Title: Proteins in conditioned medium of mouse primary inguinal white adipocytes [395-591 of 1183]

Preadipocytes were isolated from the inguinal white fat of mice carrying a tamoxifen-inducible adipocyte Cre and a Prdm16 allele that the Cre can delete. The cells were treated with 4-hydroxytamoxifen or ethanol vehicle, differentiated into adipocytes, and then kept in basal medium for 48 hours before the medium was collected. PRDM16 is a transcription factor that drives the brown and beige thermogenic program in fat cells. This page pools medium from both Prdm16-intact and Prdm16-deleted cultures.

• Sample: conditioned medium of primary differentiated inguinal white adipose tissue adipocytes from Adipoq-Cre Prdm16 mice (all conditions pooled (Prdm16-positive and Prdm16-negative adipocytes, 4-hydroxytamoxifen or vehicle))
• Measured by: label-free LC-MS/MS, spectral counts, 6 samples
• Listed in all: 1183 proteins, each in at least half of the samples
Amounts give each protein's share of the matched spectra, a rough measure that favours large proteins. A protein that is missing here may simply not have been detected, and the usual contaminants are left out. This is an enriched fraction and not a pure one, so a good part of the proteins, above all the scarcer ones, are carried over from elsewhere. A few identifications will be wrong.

• Lap3, Cytosol aminopeptidase [Q9CPY7]	0.047%, usual location: cytoplasm
• Qpct, Glutaminyl-peptide cyclotransferase [Q9CYK2]	0.047%, usual location: secreted
• Cand1, Cullin-associated NEDD8-dissociated protein 1 [Q6ZQ38]	0.047%, usual location: cytoplasm and nucleus
• Pygb, Alpha-1,4 glucan phosphorylase [Q3UYH9]	0.046%
• Lgi2, LGI2B brain-derived splice form [Q50DZ7]	0.046%
• Pla2g15, Lysosomal phospholipase A and acyltransferase [Q8VEB4]	0.045%, usual location: secreted and lysosome
• Q91V76, Ester hydrolase C11orf54 homolog	0.045%, usual location: nucleus and cytoplasm
• Ap2a2, AP-2 complex subunit alpha-2 [P17427]	0.045%, usual location: cell membrane and membrane
• Xdh, Xanthine dehydrogenase/oxidase [Q00519]	0.044%, usual location: cytoplasm and peroxisome
• Lamp1, Lysosome-associated membrane glycoprotein 1 [P11438]	0.044%, usual location: lysosome and endosome membrane
• Tpm2, Tpm2 protein [Q6PJ18]	0.044%
• Uba1, Ubiquitin-like modifier-activating enzyme 1 [Q02053]	0.043%, usual location: cytoplasm and mitochondrion
• Rcn3, Reticulocalbin-3 [Q8BH97]	0.043%, usual location: endoplasmic reticulum
• Iqgap1, Ras GTPase-activating-like protein IQGAP1 [Q9JKF1]	0.043%, usual location: cell membrane and nucleus
• Arpc3, Actin-related protein 2/3 complex subunit 3 [Q9JM76]	0.043%, usual location: cytoplasm and cytoskeleton
• Hmox1, Heme oxygenase 1 [P14901]	0.043%, usual location: endoplasmic reticulum
• Ccl2, C-C motif chemokine 2 [P10148]	0.043%, usual location: secreted
• Plin4, Perilipin-4 [O88492]	0.043%, usual location: cell membrane and cytoplasm
• C1qtnf5, Complement C1q tumor necrosis factor-related protein 5 [Q8K479]	0.042%, usual location: secreted
• Cnpy2, Protein canopy homolog 2 [Q9QXT0]	0.042%, usual location: endoplasmic reticulum
• Pabpc1, Polyadenylate-binding protein [Q8BN32]	0.042%
• Oaf, Out at first protein homolog [Q8QZR4]	0.042%
• Dnpep, Aspartyl aminopeptidase [Q3TVK3]	0.042%
• Anxa2, Annexin A2 [P07356]	0.041%, usual location: secreted and extracellular space
• Spon2, Spondin-2 [Q8BMS2]	0.041%, usual location: secreted and extracellular space
• Rpl12, Large ribosomal subunit protein uL11 [P35979]	0.041%, usual location: cytoplasm
• Tpt1, Translationally-controlled tumor protein [P63028]	0.041%, usual location: cytoplasm
• Kpnb1, Importin subunit beta-1 [P70168]	0.041%, usual location: cytoplasm and nucleus
• Plin1, Perilipin-1 [Q8CGN5]	0.041%, usual location: endoplasmic reticulum and lipid droplet
• Ccl8, C-C motif chemokine 8 [Q9Z121]	0.04%, usual location: secreted
• Ppp2r1a, Serine/threonine-protein phosphatase 2A 65 kDa regulatory subunit A alpha isoform [Q76MZ3]	0.04%, usual location: cytoplasm and nucleus
• Hdgf, Hepatoma-derived growth factor [P51859]	0.04%, usual location: nucleus and cytoplasm
• Lasp1, LIM and SH3 domain protein 1 [Q61792]	0.04%, usual location: cytoplasm and cell cortex
• Slit3, Slit homolog 3 protein [Q9WVB4]	0.039%, usual location: secreted
• Eci1, Enoyl-CoA delta isomerase 1, mitochondrial [P42125]	0.039%, usual location: mitochondrion
• Creg1, Protein CREG1 [O88668]	0.039%, usual location: secreted
• Actc1, Actin, alpha cardiac muscle 1 [P68033]	0.039%, usual location: cytoplasm and cytoskeleton
• Cct4, T-complex protein 1 subunit delta [P80315]	0.039%, usual location: cytoplasm and melanosome
• Atp6v1b2, Vacuolar proton pump subunit B [A0A1S6GWG6]	0.039%
• Rps4x, Small ribosomal subunit protein eS4 [P62702]	0.039%, usual location: cytoplasm and nucleus
• Mfap4, Microfibril-associated glycoprotein 4 [Q9D1H9]	0.039%, usual location: secreted and extracellular space
• S100a6, Protein S100-A6 [P14069]	0.039%, usual location: nucleus and cytoplasm
• Metrnl, Meteorin-like protein [A2AAV6]	0.039%
• Vwa5a, von Willebrand factor A domain-containing protein 5A [Q99KC8]	0.038%
• Cct8, T-complex protein 1 subunit theta [P42932]	0.038%, usual location: cytoplasm and cytoskeleton
• Mydgf, Myeloid-derived growth factor [Q9CPT4]	0.038%, usual location: secreted and endoplasmic reticulum
• Vps26a, Vacuolar protein sorting-associated protein 26A [P40336]	0.038%, usual location: cytoplasm and endosome membrane
• Tubb4a, Tubulin beta-4A chain [Q9D6F9]	0.037%, usual location: cytoplasm and cytoskeleton
• Aco1, Cytoplasmic aconitate hydratase [P28271]	0.037%, usual location: cytoplasm and cytosol
• Myl12b, Myosin regulatory light chain 12B [Q3THE2]	0.037%
• Ggh, Gamma-glutamyl hydrolase [Q9Z0L8]	0.037%, usual location: secreted and extracellular space
• Gm20431, Predicted gene 20431 [E9PY39]	0.037%
• Naca, Nascent polypeptide-associated complex subunit alpha, muscle-specific form [P70670]	0.036%, usual location: cytoplasm and nucleus
• S100a11, Protein S100-A11 [P50543]	0.036%, usual location: cytoplasm and nucleus
• Ccl9, C-C motif chemokine 9 [P51670]	0.036%, usual location: secreted
• Arcn1, Coatomer subunit delta [Q5XJY5]	0.036%, usual location: cytoplasm and Golgi
• Cast, Calpastatin [P51125]	0.036%
• Dctn2, Dynactin subunit 2 [Q99KJ8]	0.036%, usual location: cytoplasm and cytoskeleton
• Cmpk1, UMP-CMP kinase [Q9DBP5]	0.035%, usual location: nucleus and cytoplasm
• Adgre1, Adhesion G protein-coupled receptor E1 [Q61549]	0.035%, usual location: cell membrane
• Fis1, Mitochondrial fission 1 protein [Q9CQ92]	0.035%, usual location: mitochondrion and peroxisome
• Adipoq, Adiponectin [Q60994]	0.035%, usual location: secreted
• Arhgdib, Rho GDP-dissociation inhibitor 2 [Q61599]	0.034%, usual location: cytoplasm and cytosol
• Hspe1, 10 kDa heat shock protein, mitochondrial [Q64433]	0.034%, usual location: mitochondrion
• G3bp1, Ras GTPase-activating protein-binding protein 1 [Q571F9]	0.034%
• Lipa, Lysosomal acid lipase/cholesteryl ester hydrolase [Q9Z0M5]	0.034%, usual location: lysosome
• Ap1b1, AP-1 complex subunit beta-1 [O35643]	0.034%, usual location: cytoplasmic vesicle and clathrin-coated vesicle membrane
• Septin2, Septin-2 [P42208]	0.033%, usual location: cytoplasm and cytoskeleton
• Pitpna, Phosphatidylinositol transfer protein alpha isoform [Q3TIQ3]	0.033%
• Mmp19, Matrix metalloproteinase-19 [Q9JHI0]	0.033%, usual location: cell membrane and secreted
• Cct6a, T-complex protein 1 subunit zeta [P80317]	0.033%, usual location: cytoplasm
• Q3UCL5, Ferritin	0.033%
• Hint1, Adenosine 5'-monophosphoramidase HINT1 [P70349]	0.033%, usual location: cytoplasm and nucleus
• Rab1a, small monomeric GTPase [Q5SW88]	0.033%
• Plod3, Multifunctional procollagen lysine hydroxylase and glycosyltransferase LH3 [Q9R0E1]	0.033%, usual location: rough endoplasmic reticulum and endoplasmic reticulum
• Plin3, Perilipin-3 [Q9DBG5]	0.032%, usual location: lipid droplet and endosome membrane
• Sdf4, 45 kDa calcium-binding protein [Q61112]	0.032%, usual location: Golgi
• Aars1, Alanine--tRNA ligase [Q6XMP4]	0.032%
• Lamp2, Lysosome-associated membrane glycoprotein 2 [Q3UIW3]	0.032%
• Cstb, Cystatin-B [Q62426]	0.032%, usual location: cytoplasm
• Copg1, Coatomer subunit gamma-1 [Q9QZE5]	0.032%, usual location: cytoplasm and cytosol
• Glrx3, Glutaredoxin-3 [Q9CQM9]	0.031%, usual location: cytoplasm and cytosol
• Gstp1, Glutathione S-transferase P 1 [P19157]	0.031%, usual location: cytoplasm and mitochondrion
• Cct5, T-complex protein 1 subunit epsilon [P80316]	0.031%, usual location: cytoplasm and cytoskeleton
• Cpe, Carboxypeptidase E [Q00493]	0.03%, usual location: cytoplasmic vesicle and secretory vesicle
• Uap1l1, UDP-N-acetylhexosamine pyrophosphorylase-like protein 1 [Q3TW96]	0.03%
• Adamts5, A disintegrin and metalloproteinase with thrombospondin motifs 5 [Q9R001]	0.03%, usual location: secreted and extracellular space
• Scg2, Secretogranin-2 [Q03517]	0.03%, usual location: secreted
• Glod4, Glyoxalase domain-containing protein 4 [Q9CPV4]	0.03%, usual location: mitochondrion
• Ifnar2, Interferon alpha/beta receptor 2 [Q9D1R7]	0.03%
• Rdx, FERM domain-containing protein [Q3UJJ8]	0.03%
• Psmb7, Proteasome subunit beta type-7 [P70195]	0.03%, usual location: cytoplasm and nucleus
• Eif5a, Eukaryotic translation initiation factor 5A [J3QPS8]	0.03%
• Psme2, Proteasome activator complex subunit 2 [P97372]	0.03%
• Cfd, Complement factor D [P03953]	0.029%, usual location: secreted
• Ap2m1, AP-2 complex subunit mu [Q3TH69]	0.029%
• Lmnb1, Lamin-B1 [P14733]	0.029%, usual location: nucleus
• Gnpda1, Glucosamine-6-phosphate deaminase 1 [O88958]	0.029%, usual location: cytoplasm
• Rbmxl1, RNA binding motif protein, X-linked-like-1 [Q91VM5]	0.029%, usual location: nucleus
• Agt, Angiotensinogen [A0A5F8MPW1]	0.029%
• Acot2, Acyl-coenzyme A thioesterase 2, mitochondrial [Q9QYR9]	0.028%, usual location: mitochondrion
• Arpc5, Actin-related protein 2/3 complex subunit 5 [Q3TKM9]	0.028%
• Gsta4, Glutathione S-transferase A4 [P24472]	0.028%, usual location: cytoplasm
• Rps18, Small ribosomal subunit protein uS13 [P62270]	0.028%, usual location: cytoplasm
• Sh3bgrl3, SH3 domain-binding glutamic acid-rich-like protein 3 [Q91VW3]	0.028%, usual location: cytoplasm and cytosol
• Ubqln1, Ubiquilin-1 [Q3T992]	0.028%
• Olfml2b, Olfactomedin-like protein 2B [Q3V1G4]	0.028%, usual location: secreted
• Fscn1, Fascin [Q61553]	0.027%, usual location: cytoplasm and cytosol
• Prrc1, Protein PRRC1 [Q3UPH1]	0.027%, usual location: Golgi and cytoplasm
• Hnrnpab, Heterogeneous nuclear ribonucleoprotein A/B [Q99020]	0.027%, usual location: nucleus and cytoplasm
• Twf1, Twinfilin-1 [Q91YR1]	0.027%, usual location: cytoplasm and cytoskeleton
• Mfge8, Lactadherin [P21956]	0.027%, usual location: membrane and secreted
• Ptbp1, Polypyrimidine tract-binding protein 1 [Q80T07]	0.027%
• Sirpa, Tyrosine-protein phosphatase non-receptor type substrate 1 [P97797]	0.027%, usual location: membrane
• Adam15, Disintegrin and metalloproteinase domain-containing protein 15 [O88839]	0.027%, usual location: endomembrane system and cell junction
• Rps20, Small ribosomal subunit protein uS10 [P60867]	0.027%, usual location: cytoplasm
• Atox1, Copper transport protein ATOX1 [O08997]	0.027%
• Nbl1, Neuroblastoma suppressor of tumorigenicity 1 [Q61477]	0.027%, usual location: secreted
• Txnrd1, Thioredoxin reductase 1, cytoplasmic [Q9JMH6]	0.027%, usual location: cytoplasm
• Prkaca, cAMP-dependent protein kinase catalytic subunit alpha [P05132]	0.026%, usual location: cytoplasm and cell membrane
• Gstz1, Maleylacetoacetate isomerase [A0A1Y7VJZ2]	0.026%
• Adam9, Disintegrin and metalloproteinase domain-containing protein 9 [Q61072]	0.026%, usual location: cell membrane
• Txndc12, Thioredoxin domain-containing protein 12 [Q9CQU0]	0.026%, usual location: endoplasmic reticulum
• Pld3, 5'-3' exonuclease PLD3 [O35405]	0.026%, usual location: endoplasmic reticulum and lysosome
• Rcn1, Reticulocalbin-1 [Q05186]	0.026%, usual location: endoplasmic reticulum
• Dpep1, Dipeptidase 1 [P31428]	0.026%, usual location: apical cell membrane and cell projection
• Reep5, Receptor expression-enhancing protein [G3X8R0]	0.026%
• S100a4, Protein S100-A4 [P07091]	0.025%, usual location: secreted and nucleus
• Copb1, Coatomer subunit beta [Q9JIF7]	0.025%, usual location: cytoplasm and Golgi
• Pld4, 5'-3' exonuclease PLD4 [Q8BG07]	0.025%, usual location: endoplasmic reticulum and Golgi
• Rpl6, Large ribosomal subunit protein eL6 [P47911]	0.025%, usual location: cytoplasm and cytosol
• Cpxm1, Probable carboxypeptidase X1 [Q9Z100]	0.025%, usual location: secreted
• Hbbt1, Beta-globin [A8DUN2]	0.025%
• Psmd2, 26S proteasome non-ATPase regulatory subunit 2 [Q3TI61]	0.025%
• Ndufab1, Acyl carrier protein, mitochondrial [Q9CR21]	0.025%, usual location: mitochondrion
• Caprin1, Caprin-1 [Q60865]	0.025%, usual location: cytoplasm and cytoplasmic ribonucleoprotein granule
• Acaa2, 3-ketoacyl-CoA thiolase, mitochondrial [Q8BWT1]	0.024%, usual location: mitochondrion
• Rab11b, Ras-related protein Rab-11B [P46638]	0.024%, usual location: recycling endosome membrane and cytoplasmic vesicle
• Psmc3, 26S proteasome regulatory subunit 6A [Q3TKG4]	0.024%
• Fam3c, Fam3c protein [Q6NSU0]	0.024%
• Vcam1, Vascular cell adhesion protein 1 [P29533]	0.024%, found in 5 of 6, usual location: cell membrane and secreted
• Hnrnpf, Heterogeneous nuclear ribonucleoprotein F [Q9Z2X1]	0.024%, usual location: nucleus and nucleoplasm
• Cct7, T-complex protein 1 subunit eta [Q3THH8]	0.024%
• Gm6793, Heterogeneous nuclear ribonucleoprotein A3 [B2RXM2]	0.024%
• Septin11, Septin-11 [Q8C1B7]	0.024%, usual location: cytoplasm and cytoskeleton
• Prss23, Serine protease 23 [Q9D6X6]	0.023%, usual location: secreted
• Isoc1, Isochorismatase domain-containing protein 1 [Q91V64]	0.023%
• Ptpa, Serine/threonine-protein phosphatase 2A activator [P58389]	0.023%, usual location: cytoplasm and nucleus
• Naxe, NAD(P)H-hydrate epimerase [Q8K4Z3]	0.023%, usual location: mitochondrion and secreted
• Fkbp9, Peptidyl-prolyl cis-trans isomerase FKBP9 [Q9Z247]	0.023%, usual location: endoplasmic reticulum
• Copb2, Coatomer subunit beta' [O55029]	0.023%, usual location: cytoplasm and cytosol
• Plxdc2, Plexin domain-containing protein 2 [Q9DC11]	0.023%, usual location: membrane
• Rps16, Small ribosomal subunit protein uS9 [P14131]	0.023%, usual location: cytoplasm and nucleus
• Cdc42, Cell division control protein 42 homolog [P60766]	0.023%, usual location: cell membrane and midbody
• Psmd12, 26S proteasome non-ATPase regulatory subunit 12 [Q9D8W5]	0.022%
• Pdxk, Pyridoxal kinase [Q8K183]	0.022%, usual location: cytoplasm and cytosol
• Atp5f1a, ATP synthase F(1) complex subunit alpha, mitochondrial [Q03265]	0.022%, found in 5 of 6, usual location: mitochondrion and cell membrane
• Q544V4, Vascular cell adhesion protein 1	0.022%, found in 4 of 6
• Khsrp, Far upstream element-binding protein 2 [Q3U0V1]	0.022%, usual location: nucleus and cytoplasm
• Ganab, Neutral alpha-glucosidase AB [Q8BHN3]	0.022%, usual location: endoplasmic reticulum and Golgi
• Rps2, Small ribosomal subunit protein uS5 [P25444]	0.022%, usual location: cytoplasm and nucleus
• Colec12, Collectin-12 [Q8K4Q8]	0.022%, usual location: membrane
• Pi16, Peptidase inhibitor 16 [Q9ET66]	0.022%, usual location: secreted
• Loxl2, Lysyl oxidase homolog 2 [P58022]	0.021%, usual location: secreted and extracellular space
• Gla, Alpha-galactosidase [Q3TLY5]	0.021%
• Fkbp1a, Peptidyl-prolyl cis-trans isomerase FKBP1A [P26883]	0.021%, usual location: cytoplasm and cytosol
• Rps11, Small ribosomal subunit protein uS17 [P62281]	0.021%, usual location: cytoplasm and nucleus
• Syncrip, Heterogeneous nuclear ribonucleoprotein Q [Q7TMK9]	0.021%, usual location: nucleus and nucleoplasm
• Gorasp2, Golgi reassembly-stacking protein 2 [Q99JX3]	0.021%, usual location: Golgi and endoplasmic reticulum
• Actr1a, Alpha-centractin [P61164]	0.021%, usual location: cytoplasm and cytoskeleton
• Fkbp2, Peptidyl-prolyl cis-trans isomerase FKBP2 [P45878]	0.021%, usual location: endoplasmic reticulum
• Psmd8, 26S proteasome non-ATPase regulatory subunit 8 [Q3TW90]	0.021%
• Eif2s1, Eukaryotic translation initiation factor 2 subunit 1 [Q6ZWX6]	0.021%, usual location: cytoplasm and stress granule
• Sncg, Gamma-synuclein [Q9Z0F7]	0.021%, usual location: cytoplasm and perinuclear region
• Usp5, Ubiquitin carboxyl-terminal hydrolase 5 [P56399]	0.021%, usual location: cytoplasm and stress granule
• Efhd2, EF hand domain containing 2 [Q8C845]	0.02%
• Npepps, Puromycin-sensitive aminopeptidase [Q11011]	0.02%, usual location: cytoplasm and cytosol
• Ptgr1, Prostaglandin reductase 1 [Q91YR9]	0.02%, usual location: cytoplasm
• Isoc2a, Isochorismatase domain-containing protein 2A [P85094]	0.02%, usual location: cytoplasm and nucleus
• Tuba3a, Tubulin alpha-3 chain [P05214]	0.02%, usual location: cytoplasm and cytoskeleton
• Psmd3, 26S proteasome non-ATPase regulatory subunit 3 [P14685]	0.02%
• Snx12, Sorting nexin-12 [O70493]	0.02%, usual location: membrane
• Rps9, Small ribosomal subunit protein uS4 [Q6ZWN5]	0.02%, usual location: cytoplasm and nucleus
• Rbm3, RNA-binding protein 3 [O89086]	0.02%, usual location: nucleus and cytoplasm
• Psmd7, 26S proteasome non-ATPase regulatory subunit 7 [P26516]	0.02%
• Prkar2b, cAMP-dependent protein kinase type II-beta regulatory subunit [P31324]	0.02%, usual location: cytoplasm and cell membrane
• Snx3, Sorting nexin-3 [O70492]	0.019%, usual location: early endosome and cytoplasmic vesicle
• H3c1/H3c2/H3-3a/…, Histone H3.1 [P68433]	0.019%, usual location: nucleus and chromosome
• Cxcl12, Stromal cell-derived factor 1 [P40224]	0.019%, usual location: secreted
• Grpel1, GrpE protein homolog 1, mitochondrial [Q99LP6]	0.019%, usual location: mitochondrion
• Cnbp, CCHC-type zinc finger nucleic acid binding protein [P53996]	0.019%, usual location: nucleus and cytoplasm
• Eif5a2, Eukaryotic translation initiation factor 5A-2 [Q8BGY2]	0.019%, usual location: cytoplasm and nucleus
• Zyx, Zyxin [Q62523]	0.019%, usual location: cytoplasm and cytoskeleton
• Acadl, Long-chain specific acyl-CoA dehydrogenase, mitochondrial [P51174]	0.019%, found in 5 of 6, usual location: mitochondrion
• Thrsp, Thyroid hormone-inducible hepatic protein [Q62264]	0.019%, found in 4 of 6, usual location: nucleus and cytoplasm
• Fth1, Ferritin heavy chain [P09528]	0.019%, usual location: cytoplasm and cytoplasmic vesicle
• Fbn2, Fibrillin-2 [Q61555]	0.019%, usual location: secreted and extracellular space